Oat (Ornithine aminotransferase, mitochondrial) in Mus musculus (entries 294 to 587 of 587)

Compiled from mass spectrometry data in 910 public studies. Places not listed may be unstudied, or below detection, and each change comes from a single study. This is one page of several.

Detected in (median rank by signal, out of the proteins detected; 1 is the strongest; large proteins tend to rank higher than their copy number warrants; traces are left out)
- MII oocytes; #1200 of 5200 (3 studies, 1100 to 1900)
- medial forebrain bundle; #640 of 1500 (1 study)
- urine; #750 of 2000 (1 study)
- lineage-negative bone marrow cells; #1100 of 4000 (1 study)
- preosteoclasts; #1300 of 5600 (1 study)
- spleen T cells; #990 of 3300 (1 study)
- bone marrow-derived macrophages (Mus musculus with Mycobacterium avium); #800 of 2100 (1 study)
- lung tumor-derived cells; #740 of 1800 (1 study)
- cortical GFP-negative cells; #1100 of 3900 (2 studies, 690 to 1500)
- Hoxb8-derived neutrophils; #1100 of 3900 (1 study)
- pancreas; #1500 of 7000 (3 studies, 890 to 1600)
- medial prefrontal cortex; #910 of 2400 (1 study)
- spinal cord; #1100 of 3300 (5 studies, 580 to 1400)
- 3T3-L1 adipocytes; #1000 of 3000 (1 study)
- cultured hippocampal neurons; #1300 of 4400 (1 study)
- late 2-cell embryo; #1400 of 5200 (2 studies, 970 to 1900)
- colon (Mus musculus with Citrobacter rodentium); #1400 of 4700 (1 study)
- 2-cell embryo; #860 of 1800 (2 studies, 780 to 940)
- full-grown oocytes; #1100 of 3200 (2 studies)
- lung neutrophils; #1300 of 4000 (2 studies, 460 to 2100)
- lens fiber cells; #990 of 2300 (1 study)
- caudate putamen; #800 of 1500 (1 study)
- glomerular endothelial cells; #1300 of 4000 (1 study)
- muscle-tendon junction; #1200 of 3400 (1 study)
- late 1-cell embryo; #1500 of 5200 (2 studies, 1200 to 1900)
- inhibitory forebrain neurons; #1300 of 3800 (1 study)
- pancreatic islets; #1800 of 7200 (4 studies, 1400 to 5800)
- E0771 cells; #1700 of 6000 (1 study)
- metaphase II oocytes; #920 of 1600 (1 study)
- 1-cell embryo; #1000 of 2000 (2 studies, 860 to 1200)
- renal proximal tubule cells; #1000 of 2000 (1 study)
- tendon; #1300 of 3000 (2 studies, 1100 to 1400)
- hepatocellular carcinoma tumor; #770 of 1100 (1 study)
- motor cortex; #1100 of 2100 (1 study)
- blastocyst; #1500 of 4300 (4 studies, 1100 to 3000)
- naive CD8+ T cells; #1600 of 4700 (2 studies, 1400 to 1800)
- pancreatic ductal adenocarcinoma xenograft (Homo sapiens with Mus musculus); #1300 of 2800 (1 study)
- RIL-175 cells; #1100 of 1900 (1 study)
- natural killer cells; #1700 of 4600 (2 studies, 1300 to 2000)
- ear dermis; #1100 of 2000 (1 study)
- 4-cell embryo; #1500 of 3600 (2 studies, 1100 to 1900)
- dentate gyrus granule cell layer; #1500 of 3700 (1 study)
- colonic mucus; #1000 of 1500 (1 study)
- 8-cell embryo; #1300 of 2400 (3 studies, 970 to 2200)
- flexor digitorum brevis muscle; #1100 of 1700 (1 study)
- hippocampal CA pyramidal cell layer; #1700 of 3800 (1 study)
- naive CD4+ T cells; #1800 of 3800 (3 studies, 1200 to 2200)
- reticulocytes; #1300 of 1900 (1 study)
- round spermatids; #2400 of 6100 (2 studies, 2300 to 2500)
- bone marrow neutrophils; #1900 of 3400 (3 studies, 360 to 2400)
- mammary xenograft tumor (Homo sapiens with Mus musculus); #3100 of 8100 (1 study)
- blood myeloid cells; #2700 of 6000 (1 study)
- morula; #2400 of 4300 (2 studies, 1800 to 2900)
- hippocampal graft (Homo sapiens with Mus musculus); #3500 of 7600 (1 study)
- MH22a cells; #3200 of 6300 (1 study)

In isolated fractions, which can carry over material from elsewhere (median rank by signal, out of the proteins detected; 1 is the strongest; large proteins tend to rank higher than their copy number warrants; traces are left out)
- hepatic stellate cells, membranes; #13 of 3900 (1 study)
- bone marrow, membranes; #66 of 8500 (1 study)
- intestinal organoids, mitochondria; #44 of 2700 (1 study)
- dental epithelium, nucleus; #46 of 2000 (1 study)
- liver, mitochondria; #45 of 1600 (9 studies, middle half 31 to 58)
- liver, cytoplasm; #110 of 6600 (1 study)
- embryonic fibroblasts, membranes; #85 of 3700 (1 study)
- small intestinal epithelial cells, membranes; #160 of 6400 (1 study)
- primary hepatocytes, insoluble fraction; #96 of 2200 (1 study)
- liver, extracellular vesicles; #81 of 1400 (1 study)
- kidney tubular epithelial cells, mitochondria; #86 of 1400 (1 study)
- dental epithelium, cytoplasm; #90 of 790 (1 study)
- brown adipocytes, mitochondria; #190 of 3200 (1 study)
- small intestine, extracellular vesicles; #99 of 900 (1 study)
- cerebellar neurons, axons; #110 of 1100 (1 study)
- liver, membranes; #220 of 3500 (1 study)
- retina photoreceptor segments, photoreceptor segments; #210 of 3000 (1 study)
- kidney, extracted fraction; #190 of 2300 (1 study)
- cortical neurons, axons; #140 of 1100 (1 study)
- primary myoblasts, cytoplasm; #260 of 3800 (1 study)
- hepatic stellate cells, cytosol; #250 of 3100 (1 study)
- kidney, mitochondria; #150 of 1100 (2 studies, 150 to 160)
- heart, membranes; #340 of 4900 (1 study)
- C2C12 cells, cytoplasm; #440 of 6900 (1 study)
- skeletal muscle, mitochondria; #150 of 800 (2 studies, 140 to 160)
- striatum, synaptosomes; #500 of 7800 (1 study)
- cortical neuron soma, soma; #430 of 5800 (1 study)
- heart, mitochondria; #180 of 990 (12 studies, middle half 180 to 230)
- brown adipose tissue, mitochondria; #320 of 2900 (2 studies, 310 to 320)
- primary hepatocytes, culture medium; #330 of 2900 (1 study)
- brain, mitochondria; #300 of 2400 (3 studies, 250 to 350)
- frontal cortex, synaptosomes; #350 of 3000 (1 study)
- retina, membranes; #410 of 4200 (1 study)
- Renca cells, extracellular vesicles; #180 of 840 (1 study)
- splenic dendritic cells, intracellular compartment; #250 of 1500 (1 study)
- RAW264.7 cells, extracellular vesicles; #210 of 930 (1 study)
- lung, soluble fraction; #320 of 1900 (1 study)
- striatum, synaptic mitochondria; #240 of 1000 (1 study)
- M1 myeloid leukemia cells, cell surface; #230 of 800 (1 study)
- iKras PDAC cells, OOPS organic phase; #430 of 2800 (1 study)
- cerebral cortex, synaptoneurosomes; #620 of 5500 (2 studies, 540 to 700)
- cerebral cortex, synaptosomes; #700 of 6400 (2 studies, 620 to 780)
- GT1-7 cells, mitochondria; #530 of 3400 (1 study)
- cancer-associated fibroblasts, culture medium; #530 of 3400 (1 study)
- Tm1 cells, culture medium; #280 of 940 (1 study)
- lung, integral membranes; #430 of 2200 (1 study)
- synaptosomes; #450 of 2300 (2 studies, 320 to 580)
- gastrocnemius muscle, soluble fraction; #640 of 4300 (1 study)
- pancreas, soluble fraction; #620 of 4000 (1 study)
- gonadal white adipocytes, culture medium; #830 of 6900 (1 study)
- cortical cultures, culture medium (Mus musculus with Human alphaherpesvirus 1); #520 of 2600 (1 study)
- cortical neuron neurites, neurites; #690 of 4500 (1 study)
- retina outer nuclear layer, outer nuclear layer; #580 of 3200 (1 study)
- cortical cultures, culture medium; #520 of 2500 (1 study)
- B16-F10 cells, extracellular vesicles; #410 of 1500 (1 study)
- brain endothelial cells, culture medium; #470 of 2000 (1 study)
- heart, decellularized extracellular matrix; #540 of 2600 (1 study)
- liver, nuclear extract; #860 of 6500 (1 study)
- hippocampus, synaptosomes; #740 of 4800 (5 studies, 220 to 1100)
- heart left ventricle, soluble fraction; #680 of 3800 (1 study)
- hippocampus, P2 membrane fraction; #610 of 2900 (1 study)
- intestine, integral membranes; #500 of 1900 (1 study)
- astrocytes, culture medium; #680 of 3400 (1 study)
- liver, nucleus; #640 of 2800 (1 study)
- lung, insoluble fraction; #540 of 2000 (1 study)
- hippocampus, FACS-sorted mossy fiber synaptosomes; #610 of 2400 (1 study)
- embryonic stem cells, cytosol; #720 of 3300 (1 study)
- brain microvessels, microvascular fragments; #1200 of 9100 (1 study)
- small intestinal epithelial cells, cytosol; #890 of 4900 (1 study)
- brain, synaptoneurosomes; #830 of 4300 (1 study)
- skeletal muscle, soluble fraction; #720 of 3100 (1 study)
- lung, extracellular vesicles; #790 of 3600 (1 study)
- stem cells, chromatin; #930 of 4300 (1 study)
- lung, nuclear extract; #1300 of 7400 (1 study)
- kidney, nuclear extract; #1300 of 7200 (1 study)
- brain, membranes; #990 of 3700 (4 studies, 270 to 1300)
- inferior colliculus, synaptosome-enriched P2 fraction; #1200 of 4700 (1 study)
- brain and spinal cord, myelin; #1200 of 4400 (1 study)
- bone marrow, cytoplasm; #1600 of 7300 (1 study)
- hippocampus, cytosol; #1800 of 7800 (1 study)
- cerebral cortex, cytosol; #2300 of 8200 (1 study)

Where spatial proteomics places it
- mitochondrion; cortical neurons, kidney, liver, tibialis anterior muscle, E14TG2a cells, RAW264.7 cells

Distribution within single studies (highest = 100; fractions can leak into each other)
- liver mitochondria 100, kidney mitochondria 19, heart mitochondria 15, brown adipose tissue mitochondria 6
- mesangial cells 100, podocytes 47, glomerular endothelial cells 22
- liver 100, kidney 51, brain 35
- kidney 100, lung 54, spleen 2, thymus 1
- BV-2 cells 100, cultured microglia 32, microglia 13
- liver 100, kidney 22, brain 14
- heart 100, large intestine 98, lung 74, liver 69, down to gonadal adipose tissue 35
- fractions of neural stem cells: whole 100, cytosol 76, nucleus 49
- fractions of 4T1 cells: motile vesicles 100, blebbisomes 27, 2800 g pellet 12, large extracellular vesicles 3, down to small extracellular vesicles 1

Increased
- primary B cells from mouse lymph nodes, activated in culture; LPS + IL-4 stimulation vs naive: 1.7x (n=3)
- splenic CD23+ B cells from mice, purified and stimulated in vitro; TLR9 ligand added vs none, in wild-type B cells stimulated with anti-IgM and anti-CD40: 1.6x (n=4)
- splenic CD23+ B cells from mice, purified and stimulated in vitro; TLR9 ligand added vs none, in Rock1 knockout B cells stimulated with anti-IgM and anti-CD40: 1.5x (n=4)
- B cells purified from lymph nodes of adult C57BL/6 mice; anti-CD40 + IL-4 (40 h) vs naive: 1.5x (n=3)
- B cells purified from lymph nodes of adult C57BL/6 mice; anti-IgM (40 h) vs naive: 1.5x (n=3)
- B cells purified from lymph nodes of adult C57BL/6 mice; anti-IgM + anti-CD40 (40 h) vs naive: 1.8x (n=3)
- B cells purified from lymph nodes of adult C57BL/6 mice; anti-IgM + anti-CD40 + IL-4 (40 h) vs naive: 1.8x (n=3)
- single pre-implantation mouse embryos; L-carnitine vs none, both under mTOR inhibitor for 2 days: 2.3x (n=5)
- single pre-implantation mouse embryos; L-carnitine vs none, both under mTOR inhibitor for 5 days: 2.3x (n=4)
- flow-sorted bone marrow neutrophils of adult mice; Candida albicans infection (5 days) vs PBS injection: 5.9x (n=3)
- interscapular brown adipose tissue of mice; high-fat diet vs normal chow diet: 1.3x (n=4)
- primary CD4+ T cells from mice transduced with an empty vector; CD3/CD28 activation for 24 h vs non-stimulated, empty vector: 1.5x (n=4)
- primary CD4+ T cells from mice transduced with an empty vector; CD3/CD28 activation for 48 h vs non-stimulated, empty vector: 2.1x (n=4)
- CD8+ T cells from wild-type mice; CD3/CD28 stimulation for 48 h vs not stimulated, Foxk1 knockout: 2.6x (n=4)
- cerebellar synaptosomes of postnatal day 14 mice; Cstb knockout vs wild type: 1.7x (n=5)
- corpus callosum of mice; lysolecithin lesion at 7 dpi vs no injection: 1.7x (n=4)
- corpus callosum of mice; lysolecithin lesion at 14 dpi vs no injection: 1.7x (n=5)
- mouse embryonic fibroblasts and early iPSC colonies during reprogramming with Yamanaka factors; CYLD-deficient vs wild-type, day 3 of reprogramming: 1.7x (n=3)
- mouse embryonic fibroblasts and early iPSC colonies during reprogramming with Yamanaka factors; CYLD-deficient vs wild-type, day 4 of reprogramming: 1.7x (n=3)
- 46C mouse embryonic stem cells; 2i + LIF medium vs serum + LIF medium: 1.7x (n=2)
- gastrocnemius muscle of adult male mice; COX10 knockout vs wild type: 1.7x (n=3)
- mouse embryonic stem cell-derived gastruloids; 48 h vs 0 h: 1.5x (n=3)
- mouse embryonic stem cell-derived gastruloids; 72 h vs 0 h: 3.7x (n=3)
- mouse embryonic stem cell-derived gastruloids; 96 h vs 0 h: 5.4x (n=3)
- mouse embryonic stem cell-derived gastruloids; 120 h vs 0 h: 2.8x (n=3)
- heart mitochondria isolated from 17-week-old mice; Clpp knockout vs wild type: 2.9x (n=3)
- heart tissue of mice; heterozygous Chchd10 mutant knock-in vs wild type: 1.7x (n=4)
- hearts of mice; AAV wild-type Rbm20 vs PBS, in wild-type mice: 1.3x (n=4)
- hippocampus of 10-week-old male mice; CMTR1 conditional knockout (Emx1-Cre) vs wild type: 1.3x (n=4)
- mini-gut organoids grown from mouse Lgr5+ intestinal stem cells in Matrigel; differentiated enterocyte-like state (Wnt inhibition with IWP-2) vs crypt-like state (Wnt stimulation with CHIR99021): 2.8x (n=3)
- culture medium of mini-gut organoids grown from mouse Lgr5+ intestinal stem cells; differentiated enterocyte-like state (Wnt inhibition with IWP-2) vs crypt-like state (Wnt stimulation with CHIR99021): 2.1x (n=2)
- mini-gut organoids grown in Matrigel from mouse Lgr5+ intestinal stem cells; differentiated (Wnt inhibition, IWP-2) vs crypt-like (Wnt stimulation, CHIR99021): 2.8x (n=3)
- kidney of C57BL/6J mice; 4 weeks vs 1 week of age: 5.5x (n=10)
- leukemia stem cell-enriched GFP+Kit+ bone marrow cells from mice transplanted with LSK cells transduced with an oncogene; AML1-ETO-driven vs MLL-AF9-driven leukemia: 2.7x (n=4)
- Lin-negative leukemia stem cells sorted from spleens of leukemic mice; Slc6a6 (TauT) knockout vs wild type: 1.7x (n=5)
- liver of male C57BL/6 mice; NPLC0393 vs no NPLC0393, both with CCl4: 3.8x (n=3)
- liver tissue of adult male C57BL/6N mice on a chow diet; IMT vs vehicle, both on a chow diet: 1.7x (n=3)
- liver tissue of adult male C57BL/6N mice on a high-fat diet; IMT vs vehicle, both on a high-fat diet: 3x (n=3)
- ultrapure mitochondria isolated from liver of adult male C57BL/6N mice on a high-fat diet; IMT vs vehicle, both on a high-fat diet: 2.6x (n=3)
- liver of C57BL/6J mice; 4 weeks vs 1 week of age: 16x (n=10)
- liver of adult male B6129SF1/J mice; Western diet with sugar water vs low-fat control diet: 2.8x (n=10)
- liver of mice; liver-specific Lonp1 knockout vs wild type: 4.5x (n=3)
- liver of male C57BL/6J mice; cold (5 °C) vs thermoneutral (30 °C), 3 weeks: 2.5x (n=8)
- cytoplasmic fraction of livers from 3-month-old C57BL/6 mice; p62 S351A knock-in vs p62 wild type, both with hepatocyte Atg7 knockout: 8.1x
- cytoplasmic fraction of livers from 3-month-old C57BL/6 mice; p62 T352A knock-in vs p62 wild type, both with hepatocyte Atg7 knockout: 22x
- liver of mice; long-acting glucagon analogue vs vehicle, chow diet: 5.7x (n=4)
- liver of mice; long-acting glucagon analogue vs vehicle, wild type on high-fat diet: 3.6x (n=4)
- liver of mice; partial hepatectomy vs control: 3.1x (n=7)
- distant normal liver tissue of mice with hepatocellular carcinoma; HCC recurrence vs no recurrence: 1.8x (n=7)
- liver of mice; high-fat diet vs low-fat diet: 2x (n=5)
- mouse embryonic fibroblast (MEF) cells; osmotic stress (sucrose 450 mosm/L, 24 h) vs control medium, both mock transfected: 1.5x (n=5)
- naive CD4+ T cells purified from spleens of mice; 24 h activation with anti-CD3/CD28 vs resting, young mice: 2.5x (n=3)
- pancreatic islets of female mice; beta-cell Vps41 knockout vs floxed control: 1.8x (n=3)
- primary hepatocytes isolated from liver of adult male C57BL/6NTac mice and 2D-cultured vs liver of adult male C57BL/6NTac mice; 24 h 2D culture of primary hepatocytes vs whole liver: 2.6x (n=8)
- YFP-high sorted Purkinje neurons of mice; Mfn2 knockout vs control, at 8 weeks: 2.3x (n=3)
- sorted male germ cells from mouse testis; early pachytene vs zygotene spermatocytes: 1.9x (n=3)
- flow-sorted splenic CD4+ T cells from Plasmodium chabaudi-infected mice at day 6 of infection; activated (CD11a-positive) vs control (CD11a-negative) CD4+ T cells, in P2rx7 knockout mice: 1.9x (n=3)
- tears of adult female mice; corneal abrasion (18 h) vs basal, in Pax6+/+ mice: 2x (n=5)
- testis of six-week-old male C57 mice; NHWD870 (4 mg/kg, 3 weeks) vs untreated: 1.5x (n=3)

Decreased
- conditioned medium of lethally irradiated mouse 3T3-J2 fibroblast feeder cells; low-quality vs standard-quality feeder layer, medium at 6 h: 2.1x (n=3)
- single pre-implantation mouse embryos; FOXO inhibitor vs none, both with L-carnitine under mTOR inhibitor for 5 days: 4x (n=5)
- membrane fraction of bone marrow cells from INR leukemic mice co-cultured with bone marrow endothelial cells; Compound 27 Elovl1 inhibitor (7 days) vs vehicle: 1.6x (n=3)
- crude mitochondrial fraction from brown adipose tissue of adult mice; cold (6 °C) for 7 days vs thermoneutrality (30 °C): 1.6x (n=3)
- activated CD8+ T cells from mice; MLN4924 vs untreated wild type: 1.8x (n=4)
- isolated colonic epithelial cells of mice; epithelial Dhps deletion vs floxed control, both infected with Citrobacter rodentium: 2.3x (n=3)
- EpCAM+ colonic epithelial cells sorted from distal colon of C57BL/6 mice; wild-type C. rodentium-attached cells (6 dpi) vs uninfected: 1.9x (n=3)
- EpCAM+ colonic epithelial cells sorted from distal colon of C57BL/6 mice; CRM12 C. rodentium-attached cells (6 dpi) vs uninfected: 1.6x (n=3)
- in vitro activated cytotoxic T lymphocytes from mouse, maintained in IL-2; Usp30 knockout vs wild type, IL-2 maintained: 2.7x (n=4)
- in vitro activated cytotoxic T lymphocytes from mouse, maintained in IL-2; Usp30 knockout vs wild type, both restimulated with anti-CD3 for 4.5 h: 2.6x (n=4)
- in vitro activated cytotoxic T lymphocytes from mouse, maintained in IL-2; Usp30 knockout vs wild type, both restimulated with anti-CD3 for 4.5 h plus cycloheximide: 2.6x (n=4)
- duodenum of adult MCPT5WT x ST2f/f littermate control mice; Hpb infection (day 14) vs naive, in control mice: 3.4x (n=4)
- duodenum of adult MCPT5Cre x ST2f/f mast cell ST2 conditional knockout mice; Hpb infection (day 14) vs naive, in mast cell ST2 cKO mice: 3.5x (n=4)
- mouse E14Tg2a embryonic stem cells; epiblast-like stem cells (72 h) vs 2iL ground state: 3.4x (n=3)
- mouse E14Tg2a embryonic stem cells; 2iL to serum/LIF for 1 day vs 2iL: 2.7x (n=3)
- mouse E14Tg2a embryonic stem cells; 2iL to serum/LIF for 3 days vs 2iL: 3.6x (n=3)
- mouse E14Tg2a embryonic stem cells; 2iL to serum/LIF for 7 days vs 2iL: 2.1x (n=3)
- mouse E14Tg2a embryonic stem cells; CHIR99021 only (PD0325901 withdrawn) for 3 days vs 2iL: 1.6x (n=3)
- hearts of 26-day-old Bud23 fl/fl mice; Bud23 knockout (Mck-Cre) vs Cre-negative littermate control: 1.7x (n=3)
- immortalized bone-marrow-derived macrophages from mice; Pam3CSK4 priming then transfected lipid IVa vs untreated: 2.3x (n=3)
- kidney of mice with hepatocyte-specific Uox deletion and control mice; liver-specific Uox knockout vs control: 1.9x (n=6)
- left ventricle of adult mice; high-fat diet, L-NAME and chronic hypoxia vs standard chow diet: 1.6x (n=5)
- mitochondria isolated from liver of adult C3H/HeJ mice; DEN-induced tumor vs saline-treated liver: 11x (n=8)
- mitochondria isolated from liver of adult C3H/HeJ mice; DEN-induced tumor vs nontumor tissue of DEN-treated mice: 12x (n=9)
- livers of 5-week-old HyD-LIR flox/flox mice; hepatocyte-specific HyD-LIR-Venus expression (Alb-Cre) vs HyD-LIR flox/flox control without Cre: 3.6x
- liver of C57BL/6N-background mice; Apc/Smad4 intestinal cancer cachexia vs wild-type littermates, females: 1.5x (n=2)
- liver of C57BL/6N-background mice; Apc/Smad4 intestinal cancer cachexia vs wild-type littermates, males: 2x (n=2)
- liver of BALB/c nude mice; SEKI melanoma xenograft cachexia vs tumour-free controls, females: 2.3x (n=2)
- liver of BALB/c nude mice; SEKI melanoma xenograft cachexia vs tumour-free controls, males: 1.8x (n=2)
- liver of male C57BL/6 mice; CCl4 vs olive oil control: 5.9x (n=3)
- liver of LAP-tTA/tetO-MYC mice; MYC-driven hepatocellular carcinoma (MYC on) vs normal liver (MYC off): 2x (n=9)
- liver of adult C57BL/6 mice; NRF1 knockout vs control: 4.4x (n=12)
- liver of mice; HPRT1 DsiRNA lipid nanoparticles vs no lipid nanoparticles, wild type: 1.9x (n=3)
- livers of adult female mice after 24 h fasting; hepatocyte Tsc1 knockout with RagA GTP vs wild type: 2.7x (n=4)
- liver of mice; advanced NASH (fibrotic) vs normal: 2.4x (n=8)
- cytoplasmic fraction of livers from 3-month-old C57BL/6 mice; hepatocyte-specific Atg7 knockout vs control: 20x
- liver of adult mice; ACE2 knockout vs wild type: 1.5x (n=4)
- quiescent primary lung fibroblasts from mice, grown to confluence in culture; 32 °C vs 37 °C, both in 350 mOsm/l medium: 1.3x (n=2)
- cell-surface proteins captured from mouse M1 myeloid leukemia cells; MARCH1 overexpression vs control vector: 1.6x (n=5)
- cultured primary mouse mast cells; IgE and IL-4 vs untreated: 1.7x (n=4)
- purified monocytic myeloid-derived suppressor cells differentiated ex vivo from bone marrow of C57BL/6 mice vs ex vivo differentiated bone marrow-derived myeloid cells of C57BL/6 mice cultured in B16F0-MCSF conditioned medium; monocytic MDSC vs TAM: 3.8x (n=3)
- mouse oocytes and preimplantation embryos; morula vs 8-cell embryo: 1.6x (n=3)
- mouse NIH-3T3 fibroblasts; valinomycin vs vehicle: 2x (n=3)
- mouse NIH/3T3 fibroblasts; cycloheximide vs control: 3.9x (n=4)
- retina of Oat mutant mouse line; Oat knockout vs heterozygous: 6.7x (n=4)
- right ventricle of mice; Pkp2 conditional knockout vs control: 1.3x (n=5)
- sorted male germ cells from mouse testis; round spermatids vs late diplotene spermatocytes: 1.6x (n=3)
- sorted male germ cells from mouse testis; early diplotene vs late pachytene spermatocytes: 1.6x (n=3)

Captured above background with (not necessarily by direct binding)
- APEX2 proximity-labelling streptavidin pull-downs from mouse C2C12 myoblasts; Twinkle-APEX2 vs empty vector: quantified only in Twinkle-APEX2 (n=3)
- APEX2 proximity-labelling streptavidin pull-downs from mouse C2C12 myoblasts; Twinkle-K320E-APEX2 vs empty vector: quantified only in K320E-APEX2 (n=3)
- streptavidin pull-downs from mouse N2a cells stably expressing myc-APEX2-CCNF; APEX2-CCNF biotinylation with biotin-phenol vs without biotin-phenol: 6.6x (n=3)
- streptavidin pull-downs of TurboID-biotinylated proteins from mouse N2a neuroblastoma cells stably expressing TurboID, labelled with 50 µM biotin for 30 min; BIN1 isoform 1-TurboID vs cytosolic TurboID proximity labeling: 2.5x (n=3)
- antibody-guided proximity-labeling pull-downs from mouse RAW264.7 macrophage cells; SSBP1 antibody vs PABPC1 antibody: 3.4x (n=3)

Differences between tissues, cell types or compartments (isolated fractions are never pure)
- Mus musculus 4T1 cells; big EVs vs small EVs: quantified only in big EVs (n=3)
- extracellular vesicles from mouse 4T1 breast cancer cells; MoVes vs small EVs: 410x higher (n=3)
- extracellular vesicles from mouse 4T1 breast cancer cells; MoVes vs large EVs: 35x higher (n=3)
- Mus musculus brain; pericentric heterochromatin vs whole nuclei, brain: quantified only in brain nuclei (n=3)
- Mus musculus; isolated brain endothelial cells vs full brain tissue: 1.9x higher (n=4)
- Mus musculus; secretory progenitors and deep crypt secretory cells vs stem cells: 1.5x lower (n=3)
- Mus musculus; GFP-positive interneurons vs GFP-negative cells, both from sham mice: 2.5x lower (n=6)
- Mus musculus; GFP-positive interneurons vs GFP-negative cells, both sham: 3.5x lower (n=6)
- Mus musculus mitochondria; heart vs brown adipose tissue: 2.8x higher (n=5)
- Mus musculus mitochondria; kidney vs liver: 4.6x lower (n=5)
- Mus musculus; kidney vs brain: 1.5x higher (n=2)
- Mus musculus; kidney vs brain: 1.6x higher (n=2)
- Mus musculus nuclear extract; kidney vs liver, ZT4: 1.7x lower (n=3)
- Mus musculus nuclear extract; kidney vs liver, ZT10: 2x lower (n=3)
- Mus musculus; abscess vs cortex, 4 days post infection: 2.6x lower (n=3)
- Mus musculus mitochondria; liver vs heart: 6.5x higher (n=5)
- hepatocytes sorted by CD73 and E-cadherin from mouse liver; lobule layer 8 vs lobule layer 1: 180x lower (n=5)
- Mus musculus; liver vs brain: 2.9x higher (n=2)
- Mus musculus; liver vs brain: 7x higher (n=2)
- Mus musculus; lung vs kidney: 2x lower (n=3)
- Mus musculus nuclear extract; lung vs liver, ZT7: 1.8x higher (n=3)
- Mus musculus nuclear extract; lung vs liver, ZT10: 5.5x lower (n=3)
- Mus musculus; mesangial cells vs endothelial cells: 4.3x higher (n=5)
- mouse neural stem cells; nucleus vs whole cell input: 2x lower (n=4)
- mouse neural stem cells; nucleus vs cytosol: 1.6x lower (n=4)
- Mus musculus; pDC vs cDC1: 2.5x lower (n=4)
- Mus musculus; pDC vs cDC2: 2x lower (n=4)
- Mus musculus; podocytes vs endothelial cells: 2.1x higher (n=5)
- Mus musculus; preCFU-E vs preMegE, both wild type: 3x higher (n=3)
- Mus musculus; outer nuclear layer vs photoreceptor segments, in control mice: 3.6x lower (n=6)
- Mus musculus; epithelial cell-enriched fraction vs whole jejunum tissue: 2.1x higher (n=9)
- Mus musculus T-cell blasts; TIS vs parental cell lysate: 13x lower (n=3)
- Mus musculus T-cell blasts; exosomes vs parental cell lysate: 64x lower (n=3)
- Mus musculus T-cell blasts; TIS vs parental cell lysate: 32x lower (n=3)
- Mus musculus T-cell blasts; exosomes vs parental cell lysate: 4.4x lower (n=3)
- Mus musculus; thymus vs spleen: 1.5x lower (n=3)